# Candida albicans RPO41, DNA-directed RNA polymerase

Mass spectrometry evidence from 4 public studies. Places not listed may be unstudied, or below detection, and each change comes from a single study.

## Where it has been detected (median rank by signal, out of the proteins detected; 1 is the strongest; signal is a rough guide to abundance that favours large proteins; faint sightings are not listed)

cultured cells; no. 550 of 3800 (2 studies, 440 to 660)
bone marrow-derived macrophages (Mus musculus with Candida albicans); no. 2900 of 9300 (1 study)

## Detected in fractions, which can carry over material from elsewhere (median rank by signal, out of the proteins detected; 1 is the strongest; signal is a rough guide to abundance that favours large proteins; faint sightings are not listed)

cultured cells, mitochondria; no. 68 of 2000 (1 study)